Liver proteome of ZSF1 obese HFpEF rats compared with Wistar-Kyoto controls

ZSF1 obese rats lack functional leptin receptor signalling. They develop obesity, type 2 diabetes, hypertension and features of heart failure with preserved ejection fraction. Their livers were compared with those of lean Wistar-Kyoto rats, a separate strain used as the healthy control.

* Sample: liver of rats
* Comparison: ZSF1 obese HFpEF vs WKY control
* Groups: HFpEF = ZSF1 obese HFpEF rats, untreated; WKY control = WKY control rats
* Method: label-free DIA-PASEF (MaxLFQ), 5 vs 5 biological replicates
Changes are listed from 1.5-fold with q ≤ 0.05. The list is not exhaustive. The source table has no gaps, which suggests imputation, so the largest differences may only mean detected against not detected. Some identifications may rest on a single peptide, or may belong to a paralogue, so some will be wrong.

Of 2491 proteins tested, 132 were higher and 122 lower in “HFpEF” than in “WKY control”.

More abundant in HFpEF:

| Gene | Protein | Fold | Consistent replicates | q |
| --- | --- | --- | --- | --- |
| Ca8 | Carbonic anhydrase-related protein | 16× | 4/5 | 0.009 |
| Ephx2 | Bifunctional epoxide hydrolase 2 | 8.5× | 5/5 | 0.0003 |
| Fasn | Fatty acid synthase | 5.7× | 5/5 | 4e-08 |
| Apoc3 | Apolipoprotein C-III | 5.5× | 5/5 | 0.0001 |
| Me1 | NADP-dependent malic enzyme | 4.7× | 5/5 | 1e-06 |
| Adhfe1 | Hydroxyacid-oxoacid transhydrogenase, mitochondrial | 4.4× | 5/5 | 4e-08 |
| Aldh1a1 | Aldehyde dehydrogenase 1A1 | 4.2× | 5/5 | 3e-06 |
| Apoc2 | Apolipoprotein C-II | 3.8× | 5/5 | 6e-05 |
| Apoa4 | Apolipoprotein A-IV | 3.7× | 5/5 | 6e-05 |
| Tkfc | Triokinase/FMN cyclase | 3.7× | 5/5 | 1e-07 |
| Acly | ATP-citrate synthase | 3.7× | 5/5 | 5e-07 |
| Cyp17a1 | Steroid 17-alpha-hydroxylase/17,20 lyase | 3.6× | 5/5 | 0.0001 |
| Apoa1 | Apolipoprotein A-I | 3.5× | 5/5 | 6e-05 |
| Crot | Peroxisomal carnitine O-octanoyltransferase | 3.4× | 5/5 | 5e-07 |
| Scd1 | Acyl-CoA desaturase 1 | 3.3× | 5/5 | 0.0003 |
| Apoa2 | Apolipoprotein A-II | 3.3× | 5/5 | 0.0004 |
| Pklr | Pyruvate kinase PKLR | 3.3× | 5/5 | 1e-07 |
| Thrsp | Thyroid hormone-inducible hepatic protein | 3.2× | 5/5 | 8e-05 |
| Apoc1 | Apolipoprotein C-I | 2.9× | 5/5 | 0.003 |
| Tsc22d1 | TSC22 domain family protein 1 | 2.5× | 5/5 | 0.0002 |
| Dlat | Dihydrolipoyllysine-residue acetyltransferase component of pyruvate dehydrogenase complex, mitochondrial | 2.5× | 5/5 | 1e-05 |
| Q5U2Q3 | Ester hydrolase C11orf54 homolog | 2.5× | 5/5 | 1e-06 |
| Cyp4a2 | Cytochrome P450 4A2 | 2.5× | 5/5 | 8e-07 |
| Tmlhe | Trimethyllysine dioxygenase, mitochondrial | 2.4× | 5/5 | 2e-05 |
| Acaca | Acetyl-CoA carboxylase 1 | 2.3× | 5/5 | 1e-06 |
| Acaa1b | 3-ketoacyl-CoA thiolase B, peroxisomal | 2.3× | 5/5 | 0.004 |
| Prodh2 | Hydroxyproline dehydrogenase | 2.3× | 5/5 | 4e-05 |
| Arpp19 | cAMP-regulated phosphoprotein 19 | 2.3× | 5/5 | 0.009 |
| Ldha | L-lactate dehydrogenase A chain | 2.3× | 5/5 | 4e-06 |
| Slc6a9 | Sodium- and chloride-dependent glycine transporter 1 | 2.3× | 5/5 | 0.01 |
| Ugt2b | UDP-glucuronosyltransferase 2B2 | 2.3× | 5/5 | 0.03 |
| Gpi | Glucose-6-phosphate isomerase | 2.3× | 5/5 | 2e-06 |
| Hsd17b6 | 17-beta-hydroxysteroid dehydrogenase type 6 | 2.3× | 5/5 | 8e-05 |
| Apoc4 | Apolipoprotein C-IV | 2.2× | 5/5 | 0.002 |
| Gipc1 | PDZ domain-containing protein GIPC1 | 2.2× | 5/5 | 0.01 |
| Acot1 | Acyl-coenzyme A thioesterase 1 | 2.2× | 5/5 | 6e-05 |
| G6pdx | Glucose-6-phosphate 1-dehydrogenase | 2.2× | 5/5 | 3e-05 |
| Cyp2a2 | Cytochrome P450 2A2 | 2.2× | 5/5 | 3e-06 |
| Rraga | Ras-related GTP-binding protein A | 2.1× | 5/5 | 0.01 |
| Tpm2 | Tropomyosin beta chain | 2.1× | 5/5 | 0.01 |
| Agxt2 | Alanine--glyoxylate aminotransferase 2, mitochondrial | 2.1× | 5/5 | 8e-07 |
| Man2c1 | Alpha-mannosidase 2C1 | 2.1× | 5/5 | 0.009 |
| Tagln | Transgelin | 2.1× | 4/5 | 0.02 |
| Cadm1 | Cell adhesion molecule 1 | 2× | 5/5 | 0.02 |
| Wfdc2 | WAP four-disulfide core domain protein 2 | 2× | 5/5 | 0.0004 |
| Pgd | 6-phosphogluconate dehydrogenase, decarboxylating | 2× | 5/5 | 4e-06 |
| P01836 | Ig kappa chain C region, A allele | 2× | 5/5 | 0.03 |
| Ceacam1 | Cell adhesion molecule CEACAM1 | 2× | 4/5 | 0.04 |
| Lrrfip1 | Leucine-rich repeat flightless-interacting protein 1 | 2× | 5/5 | 0.009 |
| Bhmt2 | S-methylmethionine--homocysteine S-methyltransferase BHMT2 | 2× | 5/5 | 1e-05 |
| Cox7a2 | Cytochrome c oxidase subunit 7A2, mitochondrial | 2× | 5/5 | 1e-05 |
| Slc25a18 | Mitochondrial glutamate carrier 2 | 1.9× | 5/5 | 0.004 |
| Acot2 | Acyl-coenzyme A thioesterase 2, mitochondrial | 1.9× | 5/5 | 4e-05 |
| Lyrm7 | Complex III assembly factor LYRM7 | 1.9× | 4/5 | 0.04 |
| Gapdh | Glyceraldehyde-3-phosphate dehydrogenase | 1.9× | 5/5 | 0.002 |
| Gpd1 | Glycerol-3-phosphate dehydrogenase [NAD(+)], cytoplasmic | 1.9× | 5/5 | 1e-05 |
| Cmpk1 | UMP-CMP kinase | 1.9× | 5/5 | 0.003 |
| Pyroxd2 | Pyridine nucleotide-disulfide oxidoreductase domain-containing protein 2 | 1.9× | 5/5 | 5e-05 |
| Cbr1 | Carbonyl reductase [NADPH] 1 | 1.9× | 5/5 | 0.0004 |
| Mapt | Microtubule-associated protein tau | 1.9× | 5/5 | 0.008 |
| Icam1 | Intercellular adhesion molecule 1 | 1.9× | 5/5 | 0.003 |
| Abhd6 | Monoacylglycerol lipase ABHD6 | 1.9× | 5/5 | 0.0002 |
| Gss | Glutathione synthetase | 1.9× | 5/5 | 1e-05 |
| Serpina3m | Serine protease inhibitor A3M | 1.9× | 5/5 | 0.01 |
| Tymp | Thymidine phosphorylase | 1.8× | 5/5 | 1e-05 |
| Pex14 | Peroxisomal membrane protein PEX14 | 1.8× | 5/5 | 0.03 |
| Ak4 | Adenylate kinase 4, mitochondrial | 1.8× | 5/5 | 0.0003 |
| Nme1 | Nucleoside diphosphate kinase A | 1.8× | 5/5 | 0.0003 |
| Lima1 | LIM domain and actin-binding protein 1 | 1.8× | 5/5 | 0.0009 |
| Cyp2b2 | Cytochrome P450 2B2 | 1.8× | 5/5 | 0.0009 |
| Gpd2 | Glycerol-3-phosphate dehydrogenase, mitochondrial | 1.8× | 5/5 | 0.001 |
| Adprm | Manganese-dependent ADP-ribose/CDP-alcohol diphosphatase | 1.8× | 5/5 | 0.009 |
| Cox5a | Cytochrome c oxidase subunit 5A, mitochondrial | 1.8× | 5/5 | 0.005 |
| Akr7a3 | Aldo-keto reductase family 7 member A3 | 1.8× | 5/5 | 0.0003 |
| Cox6c2 | Cytochrome c oxidase subunit 6C-2 | 1.8× | 5/5 | 0.008 |
| Pex19 | Peroxisomal biogenesis factor 19 | 1.7× | 5/5 | 0.009 |
| Kng1 | Kininogen-1 | 1.7× | 5/5 | 0.005 |
| Mbp | Myelin basic protein | 1.7× | 5/5 | 0.03 |
| Mt-co2 | Cytochrome c oxidase subunit 2 | 1.7× | 5/5 | 7e-05 |
| Qprt | Nicotinate-nucleotide pyrophosphorylase [carboxylating] | 1.7× | 5/5 | 0.0004 |
| Hadha | Trifunctional enzyme subunit alpha, mitochondrial | 1.7× | 5/5 | 0.0003 |
| Mid1ip1 | Mid1-interacting protein 1 | 1.7× | 5/5 | 0.003 |
| Atp5me | ATP synthase F(0) complex subunit e, mitochondrial | 1.7× | 5/5 | 0.03 |
| Akap2 | A-kinase anchor protein 2 | 1.7× | 5/5 | 0.009 |
| Mrrf | Ribosome-recycling factor, mitochondrial | 1.7× | 5/5 | 0.006 |
| Msrb2 | Methionine-R-sulfoxide reductase B2, mitochondrial | 1.7× | 4/5 | 0.04 |
| Errfi1 | ERBB receptor feedback inhibitor 1 | 1.7× | 5/5 | 0.01 |
| Khk | Ketohexokinase | 1.7× | 5/5 | 7e-06 |
| Hsd17b13 | 17-beta-hydroxysteroid dehydrogenase 13 | 1.7× | 5/5 | 6e-05 |
| Reep6 | Receptor expression-enhancing protein 6 | 1.7× | 5/5 | 0.0006 |
| Ddt | D-dopachrome decarboxylase | 1.7× | 5/5 | 0.003 |
| Pyurf | Protein preY, mitochondrial | 1.7× | 5/5 | 0.01 |
| Tbca | Tubulin-specific chaperone A | 1.7× | 5/5 | 0.03 |
| Clu | Clusterin | 1.7× | 5/5 | 0.009 |
| Cpped1 | Serine/threonine-protein phosphatase CPPED1 | 1.6× | 5/5 | 0.0002 |
| Adh4 | All-trans-retinol dehydrogenase [NAD(+)] ADH4 | 1.6× | 5/5 | 3e-05 |
| F10 | Coagulation factor X | 1.6× | 5/5 | 0.008 |
| Dnph1 | 5-hydroxymethyl-dUMP N-hydrolase | 1.6× | 4/5 | 0.04 |
| Bbox1 | Gamma-butyrobetaine dioxygenase | 1.6× | 5/5 | 0.0002 |
| Pycr3 | Pyrroline-5-carboxylate reductase 3 | 1.6× | 5/5 | 9e-05 |
| Eci1 | Enoyl-CoA delta isomerase 1, mitochondrial | 1.6× | 5/5 | 0.0001 |
| Atp5f1d | ATP synthase F(1) complex subunit delta, mitochondrial | 1.6× | 4/5 | 0.05 |
| Cox7c | Cytochrome c oxidase subunit 7C, mitochondrial | 1.6× | 5/5 | 0.004 |
| Synpo | Synaptopodin | 1.6× | 5/5 | 0.007 |
| Dhfr | Dihydrofolate reductase | 1.6× | 5/5 | 4e-05 |
| Pdha1 | Pyruvate dehydrogenase E1 component subunit alpha, somatic form, mitochondrial | 1.6× | 5/5 | 0.0003 |
| Cox5b | Cytochrome c oxidase subunit 5B, mitochondrial | 1.6× | 5/5 | 0.002 |
| Lap3 | Cytosol aminopeptidase | 1.6× | 5/5 | 4e-05 |
| Pdxk | Pyridoxal kinase | 1.6× | 5/5 | 0.0006 |
| Cfi | Complement factor I | 1.6× | 5/5 | 0.01 |
| Gstp1 | Glutathione S-transferase P | 1.6× | 5/5 | 0.0004 |
| Eno1 | Alpha-enolase | 1.6× | 5/5 | 7e-05 |
| Gyg1 | Glycogenin-1 | 1.6× | 5/5 | 0.03 |
| Acads | Short-chain specific acyl-CoA dehydrogenase, mitochondrial | 1.6× | 5/5 | 6e-05 |
| Pcbd1 | Pterin-4-alpha-carbinolamine dehydratase | 1.6× | 5/5 | 0.002 |
| Pdk1 | [Pyruvate dehydrogenase (acetyl-transferring)] kinase isozyme 1, mitochondrial | 1.6× | 5/5 | 0.001 |
| Pts | 6-pyruvoyl tetrahydrobiopterin synthase | 1.6× | 5/5 | 0.01 |
| Nrbf2 | Nuclear receptor-binding factor 2 | 1.6× | 5/5 | 0.03 |
| Mrps31 | Small ribosomal subunit protein mS31 | 1.6× | 5/5 | 0.003 |
| Pebp1 | Phosphatidylethanolamine-binding protein 1 | 1.6× | 5/5 | 0.005 |
| Appl2 | DCC-interacting protein 13-beta | 1.5× | 5/5 | 0.01 |
| Pdhb | Pyruvate dehydrogenase E1 component subunit beta, mitochondrial | 1.5× | 5/5 | 0.0001 |
| Sugct | Succinyl-CoA:glutarate CoA-transferase | 1.5× | 5/5 | 0.005 |
| Pc | Pyruvate carboxylase, mitochondrial | 1.5× | 5/5 | 0.0009 |
| Acsf2 | Medium-chain acyl-CoA ligase ACSF2, mitochondrial | 1.5× | 5/5 | 0.004 |
| Txn2 | Thioredoxin, mitochondrial | 1.5× | 5/5 | 0.04 |
| Serping1 | Plasma protease C1 inhibitor | 1.5× | 5/5 | 0.002 |
| Mdh1 | Malate dehydrogenase, cytoplasmic | 1.5× | 5/5 | 0.0005 |
| Pfkl | ATP-dependent 6-phosphofructokinase, liver type | 1.5× | 5/5 | 0.0001 |
| Hrg | Histidine-rich glycoprotein | 1.5× | 5/5 | 0.003 |
| Gckr | Glucokinase regulatory protein | 1.5× | 5/5 | 2e-05 |
| Pgp | Glycerol-3-phosphate phosphatase | 1.5× | 5/5 | 0.003 |

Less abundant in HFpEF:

| Gene | Protein name | Fold | Consistent replicates | q |
| --- | --- | --- | --- | --- |
| Slc67a1 | Solute carrier family 22 member 18 | 14× | 5/5 | 0.008 |
| Sult1c1 | Sulfotransferase 1C1 | 7.8× | 5/5 | 4e-06 |
| Cdh17 | Cadherin-17 | 5.5× | 5/5 | 8e-07 |
| Lss | Lanosterol synthase | 4.9× | 5/5 | 2e-07 |
| Mx2 | Interferon-induced GTP-binding protein Mx2 | 4.9× | 5/5 | 4e-07 |
| Aox3 | Aldehyde oxidase 3 | 4× | 5/5 | 5e-07 |
| Serpina3l | Serine protease inhibitor A3L | 3.8× | 5/5 | 6e-06 |
| Igg-2a | Ig gamma-2A chain C region | 3.8× | 5/5 | 1e-05 |
| Hsd17b2 | Estradiol 17-beta-dehydrogenase 2 | 3.3× | 5/5 | 4e-06 |
| Sult1e1 | Sulfotransferase 1E1 | 3.3× | 5/5 | 1e-06 |
| Cyp1a2 | Cytochrome P450 1A2 | 3.1× | 5/5 | 2e-06 |
| Ces1f | Liver carboxylesterase 1F | 3× | 5/5 | 1e-06 |
| P20759 | Ig gamma-1 chain C region | 2.9× | 5/5 | 0.002 |
| Nat8 | N-acetyltransferase 8 | 2.9× | 5/5 | 2e-06 |
| Oat | Ornithine aminotransferase, mitochondrial | 2.7× | 5/5 | 6e-05 |
| Fmo5 | Flavin-containing monooxygenase 5 | 2.7× | 5/5 | 2e-05 |
| Ca3 | Carbonic anhydrase 3 | 2.7× | 5/5 | 1e-05 |
| Cyp7b1 | 25-hydroxycholesterol 7-alpha-hydroxylase | 2.6× | 5/5 | 0.0005 |
| P20767 | Ig lambda-2 chain C region | 2.5× | 5/5 | 0.002 |
| Cdo1 | Cysteine dioxygenase type 1 | 2.5× | 5/5 | 0.0002 |
| Q63010 | Liver carboxylesterase B-1 | 2.4× | 5/5 | 1e-06 |
| Cyp2c13 | Cytochrome P450 2C13, male-specific | 2.4× | 5/5 | 0.0002 |
| Keg1 | Glycine N-acyltransferase-like protein Keg1 | 2.4× | 5/5 | 0.0002 |
| Fads1 | Acyl-CoA (8-3)-desaturase | 2.3× | 5/5 | 5e-05 |
| Oas1a | 2'-5'-oligoadenylate synthase 1A | 2.3× | 5/5 | 7e-05 |
| Pon3 | Serum paraoxonase/lactonase 3 | 2.3× | 5/5 | 6e-06 |
| Fabp7 | Fatty acid-binding protein, brain | 2.2× | 5/5 | 0.0001 |
| Mcpt10 | Granzyme-like protein 2 | 2.2× | 5/5 | 0.001 |
| Hmgn3 | High mobility group nucleosome-binding domain-containing protein 3 | 2.2× | 5/5 | 0.005 |
| Acox2 | Peroxisomal acyl-coenzyme A oxidase 2 | 2.2× | 5/5 | 2e-05 |
| Acsm5 | Acyl-coenzyme A synthetase ACSM5, mitochondrial | 2.2× | 5/5 | 3e-06 |
| Smpd2 | Sphingomyelin phosphodiesterase 2 | 2.2× | 5/5 | 0.05 |
| Ugt2b1 | UDP-glucuronosyltransferase 2B1 | 2.2× | 5/5 | 2e-06 |
| Plgrkt | Plasminogen receptor (KT) | 2.1× | 5/5 | 0.04 |
| Cyp2c6 | Cytochrome P450 2C6 | 2.1× | 5/5 | 4e-05 |
| Serpina3k | Serine protease inhibitor A3K | 2.1× | 5/5 | 3e-05 |
| Epb41l1 | Band 4.1-like protein 1 | 2.1× | 5/5 | 0.0005 |
| Sqle | Squalene monooxygenase | 2.1× | 5/5 | 0.004 |
| Cyp2e1 | Cytochrome P450 2E1 | 2.1× | 5/5 | 0.0003 |
| Cyp2c70 | Cytochrome P450 2C70 | 2× | 5/5 | 2e-05 |
| Msmo1 | Methylsterol monooxygenase 1 | 2× | 5/5 | 0.002 |
| S100a9 | Protein S100-A9 | 2× | 5/5 | 0.004 |
| Ces1d | Carboxylesterase 1D | 2× | 5/5 | 0.0001 |
| Cyp3a2 | Cytochrome P450 3A2 | 2× | 5/5 | 9e-05 |
| Dhtkd1 | 2-oxoadipate dehydrogenase complex component E1 | 2× | 5/5 | 9e-05 |
| Lin7a | Protein lin-7 homolog A | 1.9× | 5/5 | 0.0003 |
| Ctsh | Pro-cathepsin H | 1.9× | 5/5 | 8e-06 |
| Igh-1a | Ig gamma-2B chain C region | 1.9× | 5/5 | 0.0003 |
| Nqo1 | NAD(P)H dehydrogenase [quinone] 1 | 1.9× | 5/5 | 0.0002 |
| Amacr | Alpha-methylacyl-CoA racemase | 1.9× | 5/5 | 6e-05 |
| Acat2 | Acetyl-CoA acetyltransferase, cytosolic | 1.9× | 5/5 | 0.0001 |
| Ralgapa2 | Ral GTPase-activating protein subunit alpha-2 | 1.9× | 5/5 | 0.03 |
| Sult1c2a | Sulfotransferase 1C2A | 1.9× | 5/5 | 0.0003 |
| S100a8 | Protein S100-A8 | 1.9× | 5/5 | 0.003 |
| Nt5c3b | 7-methylguanosine phosphate-specific 5'-nucleotidase | 1.9× | 5/5 | 0.01 |
| Slc27a5 | Long-chain fatty acid transport protein 5 | 1.9× | 5/5 | 4e-05 |
| Ptgr1 | Prostaglandin reductase 1 | 1.8× | 5/5 | 6e-06 |
| Cfd | Complement factor D | 1.8× | 5/5 | 0.005 |
| Tpst1 | Protein-tyrosine sulfotransferase 1 | 1.8× | 5/5 | 0.002 |
| Cyp7a1 | Cytochrome P450 7A1 | 1.8× | 5/5 | 0.0008 |
| Ces1e | Carboxylesterase 1E | 1.8× | 5/5 | 0.0007 |
| Abcc2 | ATP-binding cassette sub-family C member 2 | 1.8× | 5/5 | 1e-05 |
| Pon1 | Serum paraoxonase/arylesterase 1 | 1.8× | 5/5 | 0.0002 |
| Csad | Cysteine sulfinic acid decarboxylase | 1.8× | 5/5 | 0.004 |
| Hspa1a | Heat shock 70 kDa protein 1A | 1.8× | 5/5 | 0.002 |
| Fdft1 | Squalene synthase | 1.8× | 5/5 | 0.0008 |
| Hpgds | Hematopoietic prostaglandin D synthase | 1.8× | 5/5 | 0.009 |
| Kmo | Kynurenine 3-monooxygenase | 1.8× | 5/5 | 0.0002 |
| Mvd | Diphosphomevalonate decarboxylase | 1.7× | 5/5 | 0.003 |
| Rgn | Regucalcin | 1.7× | 5/5 | 0.0001 |
| Sel1l | Protein sel-1 homolog 1 | 1.7× | 5/5 | 0.004 |
| Sult2a1 | Sulfotransferase 2A1 | 1.7× | 5/5 | 0.003 |
| Hacl1 | 2-hydroxyacyl-CoA lyase 1 | 1.7× | 5/5 | 8e-05 |
| Cyp2c55 | Cytochrome P450 2C55 | 1.7× | 5/5 | 0.003 |
| Fmo1 | Flavin-containing monooxygenase 1 | 1.7× | 5/5 | 0.004 |
| Mlxipl | Carbohydrate-responsive element-binding protein | 1.7× | 5/5 | 0.01 |
| Fmo3 | Flavin-containing monooxygenase 3 | 1.7× | 5/5 | 8e-05 |
| Siae | Sialate O-acetylesterase | 1.7× | 5/5 | 0.004 |
| Fkbp9 | Peptidyl-prolyl cis-trans isomerase FKBP9 | 1.7× | 5/5 | 0.009 |
| Aldh1a3 | Retinaldehyde dehydrogenase 3 | 1.7× | 5/5 | 0.02 |
| Cyp2c11 | Cytochrome P450 2C11 | 1.7× | 5/5 | 0.002 |
| Cotl1 | Coactosin-like protein | 1.7× | 5/5 | 0.0001 |
| Hsd11b1 | 11-beta-hydroxysteroid dehydrogenase 1 | 1.7× | 5/5 | 0.001 |
| Echdc1 | Ethylmalonyl-CoA decarboxylase | 1.7× | 5/5 | 6e-05 |
| Cyp2j3 | Cytochrome P450 2J3 | 1.7× | 5/5 | 0.001 |
| Gusb | Beta-glucuronidase | 1.7× | 5/5 | 0.0001 |
| Creld1 | Protein disulfide isomerase Creld1 | 1.7× | 5/5 | 0.02 |
| Mx1 | Interferon-induced GTP-binding protein Mx1 | 1.7× | 5/5 | 0.02 |
| Akr1b1 | Aldo-keto reductase family 1 member B1 | 1.7× | 5/5 | 0.0001 |
| Hao1 | 2-Hydroxyacid oxidase 1 | 1.6× | 5/5 | 0.001 |
| Baat | Bile acid-CoA:amino acid N-acyltransferase | 1.6× | 5/5 | 0.002 |
| Cnp | 2',3'-cyclic-nucleotide 3'-phosphodiesterase | 1.6× | 5/5 | 0.002 |
| Ppib | Peptidyl-prolyl cis-trans isomerase B | 1.6× | 5/5 | 0.0003 |
| Gbp2 | Guanylate-binding protein 2 | 1.6× | 5/5 | 0.008 |
| Dhcr7 | 7-dehydrocholesterol reductase | 1.6× | 5/5 | 0.001 |
| Akap5 | A-kinase anchor protein 5 | 1.6× | 5/5 | 0.01 |
| Ugt2b37 | UDP-glucuronosyltransferase 2B37 | 1.6× | 5/5 | 0.0002 |
| P02761 | Major urinary protein | 1.6× | 5/5 | 0.003 |
| Tat | Tyrosine aminotransferase | 1.6× | 5/5 | 0.01 |
| Psmb10 | Proteasome subunit beta type-10 | 1.6× | 5/5 | 0.0007 |
| Ugt1a5 | UDP-glucuronosyltransferase 1A5 | 1.6× | 5/5 | 0.004 |
| Tmed5 | Transmembrane emp24 domain-containing protein 5 | 1.6× | 5/5 | 0.005 |
| Gstm2 | Glutathione S-transferase Mu 2 | 1.6× | 5/5 | 0.001 |
| Steap3 | Metalloreductase STEAP3 | 1.6× | 5/5 | 8e-05 |
| Hao2 | 2-Hydroxyacid oxidase 2 | 1.6× | 5/5 | 0.003 |
| Cyp4f1 | Cytochrome P450 4F1 | 1.6× | 5/5 | 0.0003 |
| Hsd3b5 | NADPH-dependent 3-keto-steroid reductase Hsd3b5 | 1.6× | 5/5 | 0.0002 |
| Hsp90b1 | Endoplasmin | 1.6× | 5/5 | 7e-05 |
| Cyp3a1 | Cytochrome P450 3A1 | 1.6× | 5/5 | 0.01 |
| Dnajc3 | DnaJ homolog subfamily C member 3 | 1.5× | 5/5 | 0.006 |
| Ebp | 3-beta-hydroxysteroid-Delta(8),Delta(7)-isomerase | 1.5× | 5/5 | 0.0006 |
| Cyp51a1 | Lanosterol 14-alpha demethylase | 1.5× | 5/5 | 0.004 |
| Ak1 | Adenylate kinase isoenzyme 1 | 1.5× | 5/5 | 0.03 |
| Idi1 | Isopentenyl-diphosphate Delta-isomerase 1 | 1.5× | 5/5 | 0.01 |
| Cps1 | Carbamoyl-phosphate synthase [ammonia], mitochondrial | 1.5× | 5/5 | 0.02 |
| Fdps | Farnesyl pyrophosphate synthase | 1.5× | 5/5 | 0.003 |
| Irgm | Immunity-related GTPase family M protein | 1.5× | 5/5 | 0.002 |
| Agmo | Alkylglycerol monooxygenase | 1.5× | 5/5 | 0.004 |
| Hsd17b7 | 3-keto-steroid reductase/17-beta-hydroxysteroid dehydrogenase 7 | 1.5× | 5/5 | 0.002 |
| Ptbp3 | Polypyrimidine tract-binding protein 3 | 1.5× | 5/5 | 0.005 |
| Slc7a2 | Cationic amino acid transporter 2 | 1.5× | 5/5 | 0.05 |
| Cyp2d26 | Cytochrome P450 2D26 | 1.5× | 5/5 | 0.01 |

Proteins of de novo lipogenesis rise together in the obese rats: fatty acid synthase, ATP-citrate synthase, acetyl-CoA carboxylase 1, malic enzyme, Scd1, Thrsp and liver pyruvate kinase. Several apolipoproteins rise with them. Lower levels include the male-specific Cyp2c13, Sult1e1 and immunoglobulin chains. Because the two groups are different strains, some large changes may reflect genetic background rather than disease.